CFAP20 (Cilia- and flagella-associated protein 20), Homo sapiens (entries 1 to 200 of 601)

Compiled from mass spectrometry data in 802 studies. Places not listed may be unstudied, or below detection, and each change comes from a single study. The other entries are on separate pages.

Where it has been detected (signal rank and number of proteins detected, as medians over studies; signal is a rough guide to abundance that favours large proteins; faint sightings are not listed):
SCaBER cells | rank 130 of 5400 (1 study)
gingival fibroblasts (Homo sapiens with Human alphaherpesvirus 1) | rank 170 of 5200 (1 study)
placenta barrier model | rank 280 of 7000 (1 study)
sperm | rank 270 of 3300 (8 studies, middle half 210 to 360)
nasal epithelium ALI culture | rank 420 of 4300 (1 study)
semen | rank 280 of 1800 (1 study)
nasal epithelium ALI culture (Homo sapiens with Severe acute respiratory syndrome coronavirus 2) | rank 470 of 4300 (1 study)
NCI-H660 cells | rank 1000 of 9500 (1 study)
SK-MEL-2 cells | rank 870 of 6600 (1 study)
Flp-In T-REx 293 cells | rank 1000 of 8300 (1 study)
head and neck squamous cell carcinoma tumor | rank 1200 of 9200 (1 study)
small airway | rank 630 of 2600 (1 study)
medulloblastoma tumor | rank 1200 of 8300 (1 study)
skin tumor | rank 1100 of 6500 (1 study)
H460 cells | rank 1100 of 6500 (1 study)
differentiated neurons | rank 770 of 3200 (1 study)
Merkel cell carcinoma xenograft tumor (Homo sapiens with Mus musculus) | rank 1400 of 11000 (1 study)
neuroepithelial stem cells | rank 910 of 3200 (1 study)
jejunal enteroids | rank 1300 of 6700 (1 study)
OE33 cells | rank 1200 of 5500 (1 study)
QBI-293 cells | rank 1400 of 7000 (1 study)
NCI-H2030 cells | rank 1200 of 5600 (2 studies, 1200 to 1300)
KM12SM cells | rank 1400 of 6700 (1 study)
imBMEP-A cells | rank 1000 of 3500 (1 study)
lung airway cells | rank 660 of 1500 (1 study)
LS174T cells | rank 1400 of 6000 (1 study)
teratoma | rank 1000 of 3400 (1 study)
neurons | rank 1300 of 5800 (1 study)
double-positive cells | rank 1300 of 5800 (1 study)
KM12L4a cells | rank 1400 of 5600 (1 study)
KM12C cells | rank 1500 of 6800 (1 study)
iPSC-derived midbrain progenitor cells | rank 1600 of 6700 (1 study)
LPS141 cells | rank 1600 of 6600 (1 study)
cardiac microtissue | rank 1100 of 3300 (1 study)
CD8+ CAR-T cells | rank 1600 of 6400 (1 study)
BLM cells | rank 1800 of 7700 (1 study)
EA.hy926 cells | rank 1800 of 7900 (2 studies, 880 to 2700)
HEK293 Flp-In cells | rank 1900 of 8400 (1 study)
T cells | rank 1400 of 4400 (5 studies, 1200 to 2200)
air-liquid interface bronchial epithelial cultures (Homo sapiens with Rhinovirus C) | rank 910 of 1900 (1 study)
HLE-B3 cells | rank 1400 of 4600 (1 study)
SW620 cells | rank 1700 of 6700 (4 studies, 1100 to 2400)
RCC4 cells | rank 1700 of 6300 (1 study)
mobilized peripheral blood CD34+ cells | rank 2000 of 8300 (1 study)
honeycomb cyst airway | rank 1300 of 3500 (1 study)
BE(2)-C cells | rank 1900 of 7400 (1 study)
neural progenitor cells | rank 1900 of 7300 (3 studies, 1400 to 2000)
H1299 cells | rank 1900 of 7300 (3 studies, 1800 to 2700)
SK-MEL-147 cells | rank 2000 of 8000 (1 study)
iPSC-derived midbrain dopaminergic neurons | rank 1800 of 6800 (2 studies, 1100 to 2500)
articular chondrocytes | rank 1900 of 7200 (1 study)
IGROV1 cells | rank 1600 of 5200 (1 study)
CD4+ CAR-T cells | rank 1600 of 5100 (1 study)
HepG2 cells | rank 1900 of 7200 (15 studies, middle half 1600 to 2600)
lung adenocarcinoma cells | rank 1900 of 7100 (2 studies, 1600 to 2200)
neural stem cells | rank 2100 of 8400 (2 studies, 1400 to 2700)
A549 cells (Homo sapiens with Influenza A virus) | rank 1900 of 7100 (4 studies, 1700 to 3800)
AC16 cells | rank 1800 of 6500 (2 studies, 1700 to 1900)
coronary artery endothelial cells | rank 1600 of 4800 (1 study)
Flp-In 293 cells | rank 2000 of 7700 (1 study)
JHOC-5 cells | rank 1900 of 6900 (2 studies, 1600 to 2200)
T-ALL cells | rank 1100 of 2100 (1 study)
Jurkat cells | rank 1900 of 6500 (13 studies, middle half 1500 to 2000)
iPS cells | rank 2000 of 7100 (2 studies)
NCI-H1975 cells | rank 2100 of 7900 (1 study)
H441 cells | rank 2100 of 7700 (2 studies, 1900 to 2300)
brain organoids (Homo sapiens with Oropouche virus) | rank 1700 of 5200 (1 study)
frontal lobe | rank 1300 of 3000 (1 study)
22Rv1 cells | rank 1800 of 6000 (5 studies, 1300 to 2700)
HaCaT cells | rank 2200 of 8400 (3 studies, 1900 to 3300)
293T cells (Homo sapiens with Severe acute respiratory syndrome coronavirus 2) | rank 2100 of 7600 (1 study)
A431 cells | rank 2100 of 7900 (3 studies, 2000 to 4800)
brain endothelial cells | rank 2200 of 8500 (1 study)
EBC-1 cells | rank 2000 of 7100 (1 study)
SNU-387 cells | rank 1900 of 6300 (2 studies, 1600 to 2200)
ES-2 cells | rank 1700 of 4800 (1 study)
SK-OV-3 cells | rank 1700 of 4900 (2 studies, 1600 to 1800)
cardiac endothelial cells | rank 2300 of 8400 (1 study)
cultured cancer cells | rank 2200 of 8300 (1 study)
HAP1 cells | rank 2100 of 7000 (12 studies, middle half 1600 to 2200)
HEK293 cells | rank 2000 of 6500 (40 studies, middle half 1400 to 2300)
MO3.13 cells | rank 1400 of 3200 (1 study)
OPM-2 cells | rank 2300 of 8100 (1 study)
293T cells | rank 1800 of 5400 (2 studies, 1600 to 2100)
leukemic stem/progenitor cells | rank 2200 of 7800 (1 study)
LUHMES cells | rank 1700 of 4700 (2 studies, 1600 to 1800)
cholangiocytes | rank 2200 of 7500 (1 study)
endothelial colony forming cells | rank 2300 of 8300 (1 study)
HEK293T cells | rank 1900 of 5700 (32 studies, middle half 1700 to 2800)
telencephalic organoids | rank 2000 of 5900 (1 study)
HCT-15 cells | rank 1900 of 5400 (1 study)
liver endothelial cells | rank 2400 of 8400 (1 study)
induced neurons | rank 2200 of 7000 (4 studies, 1600 to 3400)
blood outgrowth endothelial cells | rank 2400 of 8300 (1 study)
SH-SY5Y cells | rank 2200 of 7300 (12 studies, middle half 1900 to 2600)
colon cancer cells | rank 2100 of 6100 (1 study)
trophectoderm-like cells | rank 2500 of 8600 (1 study)
SK-N-BE(2) cells | rank 2100 of 6600 (2 studies, 1900 to 2400)
U251 cells | rank 2000 of 5400 (3 studies, 810 to 2100)
T-REx-293 cells | rank 2200 of 7100 (2 studies, 1300 to 3100)
medulloblastoma | rank 2300 of 7700 (2 studies, 1200 to 3500)
naive T cells | rank 2000 of 5400 (1 study)
glioblastoma cells | rank 2300 of 7200 (3 studies, 1800 to 3100)
T24 cells | rank 2000 of 5700 (3 studies, 1500 to 2200)
DU145 cells | rank 2100 of 6200 (2 studies, 1600 to 2600)
OVSAHO cells | rank 1900 of 5000 (1 study)
prostate cancer cells | rank 2500 of 8400 (2 studies, 1300 to 3600)
A375R cells | rank 2000 of 5600 (1 study)
iPSC-derived neurons | rank 2200 of 6900 (5 studies, 1700 to 3100)
LNCaP cells | rank 2200 of 6300 (5 studies, 1600 to 3000)
lung endothelial cells | rank 2500 of 8500 (1 study)
aortic endothelial cells | rank 2100 of 6100 (2 studies, 1900 to 2300)
IMR-90 cells | rank 2300 of 7500 (1 study)
CaOV3 cells | rank 1900 of 5000 (1 study)
MFM223 and MDA-MB-231 cells | rank 2300 of 6900 (1 study)
A2780 cells | rank 2300 of 7300 (3 studies, 1800 to 3200)
NCI-H292 cells | rank 2100 of 6000 (1 study)
kidney endothelial cells | rank 2500 of 8500 (1 study)
RD cells | rank 2400 of 7700 (2 studies, 2200 to 2700)
cartilage chondrocytes | rank 1500 of 3100 (1 study)
myotubes | rank 1900 of 4800 (1 study)
SK-N-BE(2) cells (Homo sapiens with Human alphaherpesvirus 3) | rank 2100 of 5600 (1 study)
SUM159PT cells | rank 2100 of 5600 (4 studies, 1300 to 3100)
olfactory mucosa | rank 1600 of 3300 (1 study)
A375 cells | rank 2200 of 6000 (12 studies, middle half 2000 to 2700)
iPSC-derived cortical neurons | rank 2100 of 5500 (2 studies, 1500 to 2700)
HUVEC | rank 2300 of 6500 (5 studies, 1900 to 2900)
VCaP cells | rank 2200 of 6300 (2 studies, 1600 to 2900)
cardiac organoids | rank 2000 of 5200 (2 studies, 1700 to 2400)
SW480 cells | rank 2400 of 6900 (7 studies, 1400 to 3100)
LOUCY cells | rank 1700 of 3600 (1 study)
MOLT-4 cells | rank 2100 of 5600 (2 studies, 1700 to 2600)
KURAMOCHI cells | rank 2000 of 5100 (1 study)
AML cells | rank 2200 of 5800 (4 studies, 770 to 3900)
keratinocytes | rank 1800 of 4000 (3 studies, 1500 to 2300)
SCC61 cells | rank 1600 of 3300 (1 study)
Huh7 cells (Homo sapiens with Severe acute respiratory syndrome coronavirus 2) | rank 2500 of 7600 (1 study)
jejunal mucosa | rank 2300 of 6400 (1 study)
intermediate monocytes | rank 1800 of 4100 (1 study)
MelJuSo cells | rank 2000 of 5000 (2 studies, 1700 to 2400)
HEL cells | rank 2100 of 5500 (1 study)
HT-1080 cells | rank 2000 of 5000 (5 studies, 1800 to 3500)
A549 cells (Homo sapiens with Influenza B virus) | rank 2100 of 5300 (1 study)
A673 cells | rank 2200 of 5900 (2 studies, 1700 to 2700)
B-ALL cells | rank 1200 of 1800 (1 study)
NB1 cells | rank 2600 of 8300 (2 studies, 2000 to 3300)
A1847 cells | rank 1900 of 4400 (1 study)
Huh7 cells | rank 2500 of 7400 (9 studies, middle half 2100 to 3000)
SiHa cells (Homo sapiens with Human papillomavirus type 16) | rank 1800 of 3900 (1 study)
K562 cells | rank 2300 of 6200 (17 studies, middle half 1900 to 2700)
Panc-1 cells | rank 2500 of 7200 (4 studies, 2000 to 3500)
pancreatic cancer cells | rank 2200 of 5900 (2 studies, 1800 to 2700)
pancreatic stellate cells | rank 1900 of 4200 (1 study)
melanoma | rank 2500 of 7300 (3 studies, 2000 to 4200)
Caki-1 cells | rank 1600 of 2800 (2 studies, 1400 to 1700)
WM239A cells | rank 2500 of 7200 (1 study)
RPMI-8226 cells | rank 2300 of 6200 (2 studies, 2100 to 2500)
LP-1 cells | rank 2700 of 8100 (1 study)
high-grade glioma | rank 1400 of 2300 (1 study)
RKO cells | rank 2300 of 5900 (7 studies, 1500 to 2900)
Calu-3 cells (Homo sapiens with Severe acute respiratory syndrome coronavirus 2) | rank 2600 of 7400 (4 studies, 1900 to 3700)
HCT116 cells | rank 2300 of 5700 (28 studies, middle half 1700 to 2800)
HepAD38 cells | rank 2000 of 4400 (1 study)
OECM-1 cells | rank 2500 of 6700 (1 study)
MV4-11 cells | rank 2400 of 6300 (6 studies, 2300 to 3600)
U-937 cells | rank 2300 of 5800 (5 studies, 2000 to 3900)
iPSC-derived cardiac cells | rank 2500 of 6800 (1 study)
A549-hACE2 cells (Homo sapiens with Severe acute respiratory syndrome coronavirus 2) | rank 2500 of 6700 (1 study)
iPSC-derived astrocytes | rank 2500 of 6900 (3 studies, 2200 to 3100)
Calu-3 cells | rank 2600 of 7400 (2 studies, 2400 to 2800)
thoracic aorta | rank 2500 of 6800 (1 study)
induced pluripotent stem cells | rank 2700 of 7700 (13 studies, middle half 2200 to 3100)
stem cell-derived cardiomyocyte aggregates | rank 1900 of 4000 (1 study)
MIA PaCa-2 cells | rank 2400 of 6100 (9 studies, middle half 2000 to 2800)
iPSC-derived cardiomyocytes | rank 2400 of 6100 (6 studies, 1500 to 3400)
PC-3 cells | rank 2500 of 6600 (8 studies, middle half 2200 to 2700)
bronchoalveolar lavage fluid | rank 2100 of 4600 (1 study)
JeKo-1 cells | rank 2300 of 5500 (1 study)
anterior lens capsule | rank 2300 of 5500 (1 study)
A549-hACE2 cells | rank 2500 of 6700 (1 study)
bronchial epithelial cells | rank 1900 of 3700 (1 study)
conventional CD4+ T cells | rank 1700 of 3000 (1 study)
PNT1A cells | rank 2300 of 5300 (1 study)
CD4+CCR6+ T cells | rank 2200 of 5000 (1 study)
A549 cells (Homo sapiens with Human adenovirus C serotype 5) | rank 2300 of 5600 (1 study)
peripheral blood AML blasts | rank 2300 of 5500 (1 study)
HMEC-1 cells | rank 1800 of 3300 (1 study)
Patu-T cells | rank 1600 of 2800 (1 study)
skin fibroblasts | rank 2200 of 5100 (4 studies, 1800 to 4300)
regulatory T cells | rank 1800 of 3100 (1 study)
NT2-D1 cells | rank 2200 of 4800 (1 study)
choroid plexus organoids | rank 2500 of 6300 (1 study)
ovary | rank 1900 of 3600 (2 studies, 1300 to 2400)
A549 cells (Homo sapiens with Simian adenovirus Y25 with Severe acute respiratory syndrome coronavirus 2) | rank 2500 of 6400 (1 study)
iPSC-derived endothelial cells | rank 2600 of 6700 (1 study)
CD8+ T cell clones | rank 1700 of 2800 (1 study)
SK-N-BE(2)-C cells | rank 2200 of 4700 (1 study)
OVCAR-3 cells | rank 3000 of 8700 (2 studies, 2100 to 3900)
patient-derived glioblastoma cells | rank 2000 of 4100 (1 study)
SKOV3-IP1 cells | rank 2500 of 6300 (1 study)